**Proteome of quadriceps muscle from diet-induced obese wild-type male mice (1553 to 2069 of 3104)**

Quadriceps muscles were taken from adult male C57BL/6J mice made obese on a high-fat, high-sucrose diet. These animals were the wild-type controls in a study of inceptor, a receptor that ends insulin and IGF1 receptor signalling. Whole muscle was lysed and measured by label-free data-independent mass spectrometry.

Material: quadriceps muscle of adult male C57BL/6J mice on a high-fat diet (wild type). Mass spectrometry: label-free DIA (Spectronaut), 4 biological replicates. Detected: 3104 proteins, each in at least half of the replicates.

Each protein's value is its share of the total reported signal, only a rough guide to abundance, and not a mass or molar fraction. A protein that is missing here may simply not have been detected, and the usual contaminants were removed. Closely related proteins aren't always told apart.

1553. Farsa [Q8C0C7]: 16 ppm
1554. Naa50 [Q6PGB6]: 16 ppm
1555. Msra [Q9D6Y7]: 16 ppm
1556. Sec22b [O08547]: 16 ppm
1557. Gfm2 [Q8R2Q4]: 15 ppm
1558. Actr1b [Q8R5C5]: 15 ppm
1559. Rpia [P47968]: 15 ppm
1560. Copb2 [O55029]: 15 ppm
1561. Smtn [Q921U8]: 15 ppm
1562. Tpp2 [Q64514]: 15 ppm
1563. Cct5 [P80316]: 15 ppm
1564. Plg [P20918]: 15 ppm
1565. Thyn1 [Q91YJ3]: 15 ppm
1566. Hspbp1 [Q99P31]: 15 ppm
1567. Rap1gap [A2ALS5]: 15 ppm
1568. Ldhd [Q7TNG8]: 15 ppm
1569. Rpl13 [P47963]: 15 ppm
1570. Eif5b [Q05D44]: 15 ppm
1571. Mrpl14 [Q9D1I6]: 15 ppm
1572. Mcee [Q9D1I5]: 15 ppm
1573. Pkia [P63248]: 15 ppm
1574. Pxn [Q8VI36]: 15 ppm
1575. Ddx19a [Q61655]: 15 ppm
1576. Rbbp4 [Q60972]: 15 ppm
1577. Lrrc47 [Q505F5]: 15 ppm
1578. Lars1 [Q8BMJ2]: 15 ppm
1579. Nudc [O35685]: 15 ppm
1580. Utrn [E9Q6R7]: 15 ppm
1581. Mrpl32 [Q9DCI9]: 15 ppm
1582. Snx15 [Q91WE1]: 15 ppm
1583. Ccdc43 [Q9CR29]: 15 ppm
1584. Amy1 [P00687]: 15 ppm
1585. Ptbp1 [P17225]: 15 ppm
1586. H6pd [Q8CFX1]: 15 ppm
1587. Eif3c [Q8R1B4]: 15 ppm
1588. Ddb1 [Q3U1J4]: 15 ppm
1589. Rplp0 [P14869]: 15 ppm
1590. Rabgef1 [Q9JM13]: 15 ppm
1591. Tln2 [A0A1L1SQ51]: 15 ppm
1592. Hccs [P53702]: 15 ppm
1593. Tgfbi [P82198]: 15 ppm
1594. Etl4 [E9QAU4]: 15 ppm
1595. Fam50a [Q9WV03]: 15 ppm
1596. Psmc2 [P46471]: 15 ppm
1597. Dpysl2 [O08553]: 15 ppm
1598. Selenoo [Q9DBC0]: 15 ppm
1599. Dnm3 [Q8BZ98]: 15 ppm
1600. Rps28 [P62858]: 15 ppm
1601. Ipo4 [Q8VI75]: 15 ppm
1602. Ces3b [Q8VCU1]: 15 ppm
1603. Cars1 [Q9ER72]: 15 ppm
1604. Prkcsh [O08795]: 15 ppm
1605. Pds5b [Q4VA53]: 15 ppm
1606. Itsn1 [Q9Z0R4]: 15 ppm
1607. Raf1 [Q99N57]: 15 ppm
1608. Acot7 [Q91V12]: 15 ppm
1609. Elob [P62869]: 15 ppm
1610. Acly [Q91V92]: 15 ppm
1611. Abcd2 [Q61285]: 15 ppm
1612. Pik3r1 [P26450]: 15 ppm
1613. FAM120A [Q6A0A9]: 15 ppm
1614. Smc1a [Q9CU62]: 15 ppm
1615. Eif4e [P63073]: 14 ppm
1616. Ppp1cc [P63087]: 14 ppm
1617. Tomm34 [Q9CYG7]: 14 ppm
1618. Dynlrb1 [P62627]: 14 ppm
1619. Mrps7 [Q80X85]: 14 ppm
1620. Hspb3 [Q9QZ57]: 14 ppm
1621. Bles03 [Q8VD62]: 14 ppm
1622. Nomo1 [Q6GQT9]: 14 ppm
1623. Tnip1 [Q9WUU8]: 14 ppm
1624. Pnp [P23492]: 14 ppm
1625. Eif4g1 [Q6NZJ6]: 14 ppm
1626. Afdn [Q9QZQ1]: 14 ppm
1627. Gls [D3Z7P3]: 14 ppm
1628. Riok3 [Q9DBU3]: 14 ppm
1629. Klhl40 [Q9D783]: 14 ppm
1630. Fyco1 [Q8VDC1]: 14 ppm
1631. Srp54 [P14576]: 14 ppm
1632. Col6a5 [A6H584]: 14 ppm
1633. Agpat3 [Q9D517]: 14 ppm
1634. Dnajc7 [Q9QYI3]: 14 ppm
1635. Mapda [Q80SY6]: 14 ppm
1636. Bclaf1 [Q8K019]: 14 ppm
1637. Cttn [Q60598]: 14 ppm
1638. Grn [P28798]: 14 ppm
1639. Pgm2l1 [Q8CAA7]: 14 ppm
1640. Lcp1 [Q61233]: 14 ppm
1641. Arhgdib [Q61599]: 14 ppm
1642. Thap4 [Q6P3Z3]: 14 ppm
1643. Cops4 [O88544]: 14 ppm
1644. Timm8a1 [Q9WVA2]: 14 ppm
1645. Setd3 [Q91WC0]: 14 ppm
1646. Gpt [Q8QZR5]: 14 ppm
1647. CEFIP [D3Z1D3]: 14 ppm
1648. Mrps5 [Q99N87]: 14 ppm
1649. Wbp2 [P97765]: 14 ppm
1650. Epm2aip1 [Q8VEH5]: 14 ppm
1651. Pdap1 [Q3UHX2]: 14 ppm
1652. Camk2g [Q923T9]: 14 ppm
1653. Napg [Q9CWZ7]: 14 ppm
1654. Pnpt1 [Q8K1R3]: 14 ppm
1655. Npm1 [Q61937]: 14 ppm
1656. Ssbp1 [Q9CYR0]: 14 ppm
1657. Mrpl48 [E9QPQ8]: 14 ppm
1658. Rac1 [P63001]: 14 ppm
1659. Map2k4 [P47809]: 14 ppm
1660. Nrdc [Q8BHG1]: 14 ppm
1661. Bccip [Q9CWI3]: 14 ppm
1662. Eif4g2 [G3XA17]: 14 ppm
1663. Rpl30 [P62889]: 14 ppm
1664. Kif5b [Q61768]: 14 ppm
1665. Eif4b [Q8BGD9]: 14 ppm
1666. Xirp2 [Q4U4S6]: 14 ppm
1667. Dusp29 [Q8BK84]: 14 ppm
1668. Echdc3 [Q9D7J9]: 14 ppm
1669. Insr [P15208]: 14 ppm
1670. Myh7 [Q91Z83]: 14 ppm
1671. Maoa [Q64133]: 14 ppm
1672. Lman1 [Q9D0F3]: 14 ppm
1673. Kif21a [Q9QXL2]: 14 ppm
1674. Adk [P55264]: 14 ppm
1675. Ap2b1 [Q9DBG3]: 14 ppm
1676. Cntnap1 [O54991]: 14 ppm
1677. Mrc1 [Q61830]: 14 ppm
1678. Slc16a1 [P53986]: 14 ppm
1679. Rpl37 [Q9D823]: 14 ppm
1680. Bpnt1 [A0A1B0GRV0]: 14 ppm
1681. Camk1 [Q91YS8]: 14 ppm
1682. Mustn1 [Q99JI1]: 14 ppm
1683. Mul1 [Q8VCM5]: 14 ppm
1684. Cyp4b1 [Q64462]: 14 ppm
1685. Atp13a1 [Q9EPE9]: 14 ppm
1686. Sec13 [Q9D1M0]: 14 ppm
1687. Ablim2 [E9Q4K0]: 13 ppm
1688. Pdia6 [Q922R8]: 13 ppm
1689. Aspscr1 [Q8VBT9]: 13 ppm
1690. Ptms [Q9D0J8]: 13 ppm
1691. Nsun2 [Q1HFZ0]: 13 ppm
1692. Sec23ip [Q6NZC7]: 13 ppm
1693. Coro1b [Q9WUM3]: 13 ppm
1694. Cep170 [Q6A065]: 13 ppm
1695. Trappc11 [B2RXC1]: 13 ppm
1696. Atp2b1 [G5E829]: 13 ppm
1697. Gna13 [P27601]: 13 ppm
1698. Ddx3x [Q62167]: 13 ppm
1699. Ptrh2 [Q8R2Y8]: 13 ppm
1700. Nudt16 [Q6P3D0]: 13 ppm
1701. Bphl [Q8R164]: 13 ppm
1702. Nmt1 [O70310]: 13 ppm
1703. Prpf8 [Q99PV0]: 13 ppm
1704. Psmb5 [O55234]: 13 ppm
1705. Gcn1 [E9PVA8]: 13 ppm
1706. Sncg [Q9Z0F7]: 13 ppm
1707. Snx2 [Q9CWK8]: 13 ppm
1708. Uaca [Q8CGB3]: 13 ppm
1709. Mrps23 [Q8VE22]: 13 ppm
1710. Nlrx1 [Q3TL44]: 13 ppm
1711. Tk2 [Q9R088]: 13 ppm
1712. Ywhaq [P68254]: 13 ppm
1713. F2 [P19221]: 13 ppm
1714. Cpox [P36552]: 13 ppm
1715. Lasp1 [Q61792]: 13 ppm
1716. Erap1 [Q9EQH2]: 13 ppm
1717. Ganab [Q8BHN3]: 13 ppm
1718. Naa35 [Q6PHQ8]: 13 ppm
1719. Ddah2 [Q99LD8]: 13 ppm
1720. Sec63 [Q8VHE0]: 13 ppm
1721. Apip [Q9WVQ5]: 13 ppm
1722. Ctsz [Q9WUU7]: 13 ppm
1723. Epb41l2 [Q80UE4]: 13 ppm
1724. Atp6v1c1 [Q9Z1G3]: 13 ppm
1725. Vps36 [Q91XD6]: 13 ppm
1726. Cct3 [P80318]: 13 ppm
1727. Map1lc3a [Q91VR7]: 13 ppm
1728. Ggact [Q923B0]: 13 ppm
1729. Sec23a [Q01405]: 13 ppm
1730. Ptgr3 [Q8BGC4]: 13 ppm
1731. Bola2 [Q8BGS2]: 13 ppm
1732. Ttc1 [Q91Z38]: 13 ppm
1733. Cmas [A0A0R4J0B4]: 13 ppm
1734. Dazap1 [Q9JII5]: 13 ppm
1735. Tap1 [P21958]: 13 ppm
1736. Dab2 [P98078]: 13 ppm
1737. Marchf5 [Q3KNM2]: 13 ppm
1738. Mat2a [Q3THS6]: 13 ppm
1739. Cbfb [Q08024]: 13 ppm
1740. Prob1 [A0A087WR45]: 13 ppm
1741. Col18a1 [P39061]: 13 ppm
1742. Col15a1 [O35206]: 12 ppm
1743. Eif4g3 [A0A0N4SVL0]: 12 ppm
1744. Snw1 [Q9CSN1]: 12 ppm
1745. Ppox [P51175]: 12 ppm
1746. Rcsd1 [Q3UZA1]: 12 ppm
1747. Hdgf [P51859]: 12 ppm
1748. Mprip [Q5SWZ5]: 12 ppm
1749. Siae [P70665]: 12 ppm
1750. Rab3gap1 [Q80UJ7]: 12 ppm
1751. Prmt5 [A0A0R4J049]: 12 ppm
1752. Iglc1 [P01843]: 12 ppm
1753. Pfdn1 [Q9CWM4]: 12 ppm
1754. Fam210a [Q8BGY7]: 12 ppm
1755. Acot2 [Q9QYR9]: 12 ppm
1756. Trnt1 [Q8K1J6]: 12 ppm
1757. Ebp [P70245]: 12 ppm
1758. Ubxn1 [Q922Y1]: 12 ppm
1759. Picalm [Q7M6Y3]: 12 ppm
1760. Lhpp [Q9D7I5]: 12 ppm
1761. Eif2a [Q8BJW6]: 12 ppm
1762. St13 [Q99L47]: 12 ppm
1763. Dnajb5 [O89114]: 12 ppm
1764. Clic4 [Q9QYB1]: 12 ppm
1765. Aimp1 [P31230]: 12 ppm
1766. Ppp3r1 [Q63810]: 12 ppm
1767. Iqgap1 [Q9JKF1]: 12 ppm
1768. Abcd3 [P55096]: 12 ppm
1769. Scrn2 [Q8VCA8]: 12 ppm
1770. Saa4 [P31532]: 12 ppm
1771. Mast4 [Q811L6]: 12 ppm
1772. Ufsp2 [Q99K23]: 12 ppm
1773. Iars2 [Q8BIJ6]: 12 ppm
1774. Smox [Q99K82]: 12 ppm
1775. Gba1 [P17439]: 12 ppm
1776. Aldh3a2 [P47740]: 12 ppm
1777. Tbca [P48428]: 12 ppm
1778. Pfdn6 [Q03958]: 12 ppm
1779. Aktip [Q64362]: 12 ppm
1780. Tm9sf3 [Q9ET30]: 12 ppm
1781. Abat [P61922]: 12 ppm
1782. Khdrbs1 [Q60749]: 12 ppm
1783. Asph [Q8BSY0]: 12 ppm
1784. Amph [Q7TQF7]: 12 ppm
1785. Abce1 [P61222]: 12 ppm
1786. Spryd4 [Q91WK1]: 12 ppm
1787. Acaa1a [Q921H8]: 12 ppm
1788. Letm1 [Q9Z2I0]: 12 ppm
1789. Abcf1 [Q6P542]: 12 ppm
1790. Hsph1 [Q61699]: 12 ppm
1791. Hnrnpf [Q9Z2X1]: 12 ppm
1792. Lmnb1 [P14733]: 12 ppm
1793. Ctps1 [P70698]: 12 ppm
1794. Oplah [Q8K010]: 12 ppm
1795. Rrbp1 [A2AVJ7]: 12 ppm
1796. Dnajb4 [Q9D832]: 12 ppm
1797. Msrb1 [Q9JLC3]: 12 ppm
1798. Mrpl3 [Q99N95]: 12 ppm
1799. Kif1b [Q60575]: 12 ppm
1800. Pter [Q60866]: 12 ppm
1801. Ptprn2 [P80560]: 12 ppm
1802. Cmc2 [Q8K199]: 12 ppm
1803. Ppie [Q9QZH3]: 12 ppm
1804. Mrpl1 [Q99N96]: 12 ppm
1805. Ecsit [A0A0R4J174]: 12 ppm
1806. Rhot1 [Q8BG51]: 12 ppm
1807. Xpnpep1 [Q6P1B1]: 12 ppm
1808. Ccdc6 [D3YZP9]: 12 ppm
1809. Ublcp1 [Q8BGR9]: 12 ppm
1810. Pcnt [A0A1W2P737]: 12 ppm
1811. Alyref [O08583]: 12 ppm
1812. Exoc2 [Q9D4H1]: 12 ppm
1813. Dstn [Q9R0P5]: 12 ppm
1814. Lamb2 [Q61292]: 12 ppm
1815. Ighg2c [A0A0A6YY53]: 11 ppm
1816. Mrps9 [Q9D7N3]: 11 ppm
1817. Abcf3 [Q8K268]: 11 ppm
1818. Cul1 [Q9WTX6]: 11 ppm
1819. Adhfe1 [Q8R0N6]: 11 ppm
1820. Acss3 [Q14DH7]: 11 ppm
1821. Cald1 [E9QA16]: 11 ppm
1822. Apoh [Q01339]: 11 ppm
1823. L2hgdh [Q91YP0]: 11 ppm
1824. Agfg1 [Q8K2K6]: 11 ppm
1825. Clasp1 [Q80TV8]: 11 ppm
1826. Ube2m [P61082]: 11 ppm
1827. Asl [Q91YI0]: 11 ppm
1828. Vps11 [Q91W86]: 11 ppm
1829. Upf1 [Q9EPU0]: 11 ppm
1830. Uso1 [Q9Z1Z0]: 11 ppm
1831. Sars1 [P26638]: 11 ppm
1832. Alg2 [Q9DBE8]: 11 ppm
1833. Hgs [Q99LI8]: 11 ppm
1834. Ace [P09470]: 11 ppm
1835. Pklr [E9Q509]: 11 ppm
1836. Pls3 [Q99K51]: 11 ppm
1837. Nudt10/Nudt11 [P0C027]: 11 ppm
1838. Ap4b1 [Q9WV76]: 11 ppm
1839. Psma4 [Q9R1P0]: 11 ppm
1840. Pelo [Q80X73]: 11 ppm
1841. Lama4 [P97927]: 11 ppm
1842. Ankrd2 [Q9WV06]: 11 ppm
1843. Psmd10 [Q9Z2X2]: 11 ppm
1844. Dnaja4 [Q9JMC3]: 11 ppm
1845. Tmcc1 [Q69ZZ6]: 11 ppm
1846. Sec62 [Q8BU14]: 11 ppm
1847. Ptges2 [Q8BWM0]: 11 ppm
1848. Gimap4 [Q99JY3]: 11 ppm
1849. Fus [P56959]: 11 ppm
1850. Rexo2 [Q9D8S4]: 11 ppm
1851. Impdh2 [P24547]: 11 ppm
1852. Timm13 [P62075]: 11 ppm
1853. Pfn2 [Q9JJV2]: 11 ppm
1854. Blvrb [Q923D2]: 11 ppm
1855. Lpin1 [Q91ZP3]: 11 ppm
1856. Dglucy [Q8BH86]: 11 ppm
1857. Rida [P52760]: 11 ppm
1858. Myo5a [Q99104]: 11 ppm
1859. Enpp4 [Q8BTJ4]: 11 ppm
1860. Cfi [Q61129]: 11 ppm
1861. Pmpcb [Q9CXT8]: 11 ppm
1862. P33monox [Q9DBN4]: 11 ppm
1863. Mtdh [Q80WJ7]: 11 ppm
1864. Rragd [Q7TT45]: 11 ppm
1865. Adprhl1 [A0A0N4SVK8]: 11 ppm
1866. Sec11a [Q9R0P6]: 11 ppm
1867. Tpr [F6ZDS4]: 11 ppm
1868. Ntpcr [Q9CQA9]: 11 ppm
1869. Lamp1 [P11438]: 11 ppm
1870. Rps14 [P62264]: 11 ppm
1871. Hspa12b [Q9CZJ2]: 11 ppm
1872. Ggct [Q9D7X8]: 11 ppm
1873. Tfrc [Q62351]: 11 ppm
1874. Uap1l1 [Q3TW96]: 11 ppm
1875. Sfpq [Q8VIJ6]: 11 ppm
1876. Dync1i2 [O88487]: 11 ppm
1877. Prune1 [Q8BIW1]: 11 ppm
1878. Itih3 [Q61704]: 11 ppm
1879. Inmt [P40936]: 11 ppm
1880. Ufm1 [P61961]: 11 ppm
1881. Lsm12 [Q9D0R8]: 11 ppm
1882. Ap2m1 [P84091]: 11 ppm
1883. Gcc2 [Q8CHG3]: 11 ppm
1884. Srgap2 [Q91Z67]: 11 ppm
1885. Usp47 [Q8BY87]: 11 ppm
1886. Ighg1 [P01868]: 11 ppm
1887. Dnajc3 [Q91YW3]: 11 ppm
1888. Bcs1l [Q9CZP5]: 11 ppm
1889. Dtna [Q9D2N4]: 11 ppm
1890. Ywhah [P68510]: 11 ppm
1891. Efhd2 [Q8C845]: 11 ppm
1892. Myorg [Q69ZQ1]: 11 ppm
1893. Dhrs11 [Q3U0B3]: 11 ppm
1894. Lrrfip1 [Q3UZ39]: 11 ppm
1895. Naalad2 [Q9CZR2]: 11 ppm
1896. Itgb1bp2 [Q9R000]: 11 ppm
1897. Ptpn11 [P35235]: 11 ppm
1898. Ube3a [O08759]: 11 ppm
1899. Mrpl53 [Q9D1H8]: 11 ppm
1900. Slc39a14 [Q75N73]: 11 ppm
1901. Limch1 [Q3UH68]: 11 ppm
1902. Epb41l3 [Q9WV92]: 11 ppm
1903. Abhd16a [Q9Z1Q2]: 10 ppm
1904. Gfus [P23591]: 10 ppm
1905. Ass1 [P16460]: 10 ppm
1906. Daam1 [Q8BPM0]: 10 ppm
1907. Gbp6 [A0A0G2JDV3]: 10 ppm
1908. Samhd1 [Q60710]: 10 ppm
1909. Pstpip2 [Q99M15]: 10 ppm
1910. Retreg1 [Q8VE91]: 10 ppm
1911. H3-5/H3-3a [P02301]: 10 ppm
1912. Eif2s3x [Q9Z0N1]: 10 ppm
1913. Dctn4 [Q8CBY8]: 10 ppm
1914. Nfu1 [Q9QZ23]: 10 ppm
1915. Sorbs1 [A0A668KL65]: 10 ppm
1916. Dmgdh [Q9DBT9]: 10 ppm
1917. Cnpy3 [Q9DAU1]: 10 ppm
1918. Tacc2 [E9Q8T1]: 10 ppm
1919. Apoc3 [A0A0R4J1N3]: 10 ppm
1920. Stau1 [Q9Z108]: 10 ppm
1921. Ubqln1 [Q8R317]: 10 ppm
1922. Akr1e2 [Q9DCT1]: 10 ppm
1923. Tollip [Q9QZ06]: 10 ppm
1924. Srp68 [Q8BMA6]: 10 ppm
1925. Fetub [Q9QXC1]: 10 ppm
1926. Perm1 [Q149B8]: 10 ppm
1927. Nedd4 [P46935]: 10 ppm
1928. Itsn2 [Q9Z0R6]: 10 ppm
1929. Esyt2 [Q3TZZ7]: 10 ppm
1930. Hacl1 [Q9QXE0]: 10 ppm
1931. Hnrnpab [Q99020]: 10 ppm
1932. Grpel1 [Q99LP6]: 10 ppm
1933. Atp1b3 [P97370]: 10 ppm
1934. Nudt2 [P56380]: 10 ppm
1935. Trap1 [Q9CQN1]: 10 ppm
1936. Paxbp1 [P58501]: 10 ppm
1937. Sardh [Q99LB7]: 10 ppm
1938. Trip12 [G5E870]: 10 ppm
1939. Klc1 [Q5UE59]: 10 ppm
1940. Alpl [P09242]: 10 ppm
1941. Hnrnpm [Q9D0E1]: 10 ppm
1942. Gpaa1 [Q9WTK3]: 10 ppm
1943. Ubr3 [Q5U430]: 10 ppm
1944. Lrp1 [Q91ZX7]: 10 ppm
1945. Marcks [P26645]: 10 ppm
1946. Cd151 [O35566]: 10 ppm
1947. Uros [P51163]: 10 ppm
1948. Sptbn4 [E9PX29]: 10 ppm
1949. Srpra [Q9DBG7]: 10 ppm
1950. Arhgap17 [Q3UIA2]: 10 ppm
1951. Aplp2 [Q60709]: 10 ppm
1952. Arl3 [Q9WUL7]: 10 ppm
1953. Isca1 [Q9D924]: 10 ppm
1954. Tor1aip2 [Q8BYU6]: 10 ppm
1955. Naa25 [Q8BWZ3]: 9.9 ppm
1956. Pigs [Q6PD26]: 9.9 ppm
1957. Sqstm1 [Q64337]: 9.9 ppm
1958. Tmem11 [Q8BK08]: 9.9 ppm
1959. Pitrm1 [Q8K411]: 9.9 ppm
1960. Vti1b [O88384]: 9.9 ppm
1961. Actl6a [Q9Z2N8]: 9.9 ppm
1962. Adi1 [Q99JT9]: 9.9 ppm
1963. Inhca [Q9DBD0]: 9.9 ppm
1964. Tfeb [Q9R210]: 9.8 ppm
1965. Cdc5l [Q6A068]: 9.8 ppm
1966. Ca1 [P13634]: 9.8 ppm
1967. Rela [Q04207]: 9.8 ppm
1968. Supv3l1 [Q80YD1]: 9.8 ppm
1969. Gps1 [G3UXW9]: 9.8 ppm
1970. B2m [P01887]: 9.8 ppm
1971. Gcdh [Q60759]: 9.7 ppm
1972. Me3 [Q8BMF3]: 9.7 ppm
1973. Podxl [Q9R0M4]: 9.7 ppm
1974. Ppp1cb [P62141]: 9.7 ppm
1975. Cltb [Q6IRU5]: 9.7 ppm
1976. Mylk [Q6PDN3]: 9.7 ppm
1977. Naa20 [P61600]: 9.7 ppm
1978. Appl1 [Q8K3H0]: 9.7 ppm
1979. Glrx [Q9QUH0]: 9.7 ppm
1980. Luzp1 [Q8R4U7]: 9.6 ppm
1981. Ccs [Q9WU84]: 9.6 ppm
1982. Cbr2 [P08074]: 9.6 ppm
1983. Svil [Q8K4L3]: 9.6 ppm
1984. Xrcc6 [P23475]: 9.6 ppm
1985. Igfn1 [Q3KNY0]: 9.6 ppm
1986. Atp6v0a1 [Q9Z1G4]: 9.5 ppm
1987. Rnf114 [Q9ET26]: 9.5 ppm
1988. Ptcd3 [Q14C51]: 9.5 ppm
1989. Unc45b [Q8CGY6]: 9.5 ppm
1990. Capza1 [P47753]: 9.5 ppm
1991. Mrpl50 [Q8VDT9]: 9.4 ppm
1992. Serpinb1a [Q9D154]: 9.4 ppm
1993. Crk [Q64010]: 9.4 ppm
1994. Klhl22 [Q99JN2]: 9.4 ppm
1995. Mia3 [Q8BI84]: 9.4 ppm
1996. Mrpl16 [Q99N93]: 9.4 ppm
1997. Anxa4 [P97429]: 9.3 ppm
1998. Lgals3 [P16110]: 9.3 ppm
1999. Clasp2 [Q8BRT1]: 9.3 ppm
2000. Usp8 [Q80U87]: 9.3 ppm
2001. S100a4 [P07091]: 9.3 ppm
2002. Gclc [P97494]: 9.3 ppm
2003. Trmt10c [Q3UFY8]: 9.3 ppm
2004. Tmem30a [Q8VEK0]: 9.3 ppm
2005. Slc44a1 [Q6X893]: 9.3 ppm
2006. Mrpl39 [Q9JKF7]: 9.2 ppm
2007. Ap2a2 [P17427]: 9.2 ppm
2008. Dpep1 [P31428]: 9.2 ppm
2009. Gfer [P56213]: 9.2 ppm
2010. Ndufa11 [Q9D8B4]: 9.2 ppm
2011. 2310061I04Rik [B8JJ66]: 9.2 ppm
2012. Srpk2 [A0A0R4J124]: 9.2 ppm
2013. Usp19 [Q3UJD6]: 9.2 ppm
2014. Cyp4a14 [O35728]: 9.2 ppm
2015. Srm [Q64674]: 9.2 ppm
2016. Gpc4 [P51655]: 9.1 ppm
2017. Rimoc1 [Q8BR90]: 9.1 ppm
2018. Itih4 [A6X935]: 9.1 ppm
2019. Csnk1a1 [Q8BK63]: 9.1 ppm
2020. Ranbp2 [Q9ERU9]: 9.1 ppm
2021. Rpl13a [P19253]: 9.1 ppm
2022. Nsf [P46460]: 9 ppm
2023. Lancl2 [Q9JJK2]: 9 ppm
2024. Septin9 [Q80UG5]: 9 ppm
2025. Eef2k [O08796]: 9 ppm
2026. Epb41 [P48193]: 9 ppm
2027. Nup62 [Q63850]: 9 ppm
2028. Dpy30 [Q99LT0]: 9 ppm
2029. Vwa1 [Q8R2Z5]: 9 ppm
2030. Eif4a1 [P60843]: 9 ppm
2031. Dnaja3 [Q99M87]: 8.9 ppm
2032. Msrb2 [Q78J03]: 8.9 ppm
2033. Pgm3 [Q9CYR6]: 8.9 ppm
2034. Psmd5 [Q8BJY1]: 8.9 ppm
2035. Kif5c [P28738]: 8.9 ppm
2036. Mtor [Q9JLN9]: 8.9 ppm
2037. Twf2 [Q9Z0P5]: 8.9 ppm
2038. Serping1 [P97290]: 8.9 ppm
2039. Sf3b2 [Q3UJB0]: 8.9 ppm
2040. Pah [P16331]: 8.9 ppm
2041. Eefsec [Q9JHW4]: 8.9 ppm
2042. Cops5 [O35864]: 8.9 ppm
2043. Dst [S4R1P5]: 8.8 ppm
2044. Timm44 [O35857]: 8.8 ppm
2045. Add1 [Q9QYC0]: 8.8 ppm
2046. Ambp [Q07456]: 8.8 ppm
2047. Ube2i [P63280]: 8.8 ppm
2048. Ndufaf6 [A2AIL4]: 8.8 ppm
2049. Yars2 [Q8BYL4]: 8.8 ppm
2050. Npl [Q9DCJ9]: 8.8 ppm
2051. Tnik [B2RQ80]: 8.7 ppm
2052. Aip [O08915]: 8.7 ppm
2053. Flot2 [Q60634]: 8.7 ppm
2054. Vldlr [P98156]: 8.7 ppm
2055. Rpl36 [P47964]: 8.7 ppm
2056. Aqp4 [P55088]: 8.7 ppm
2057. Ctnnb1 [Q02248]: 8.7 ppm
2058. Gapvd1 [Q6PAR5]: 8.7 ppm
2059. Apoe [P08226]: 8.7 ppm
2060. Gabarapl1 [Q8R3R8]: 8.7 ppm
2061. Adap1 [E9PY16]: 8.7 ppm
2062. Sf3b1 [Q99NB9]: 8.6 ppm
2063. Agk [Q9ESW4]: 8.6 ppm
2064. Pakap [F7AA26]: 8.6 ppm
2065. Birc6 [O88738]: 8.6 ppm
2066. Tagln2 [Q9WVA4]: 8.6 ppm
2067. Sbf1 [Q6ZPE2]: 8.6 ppm
2068. Tmem126b [Q9D1R1]: 8.6 ppm
2069. Pi4ka [E9Q3L2]: 8.6 ppm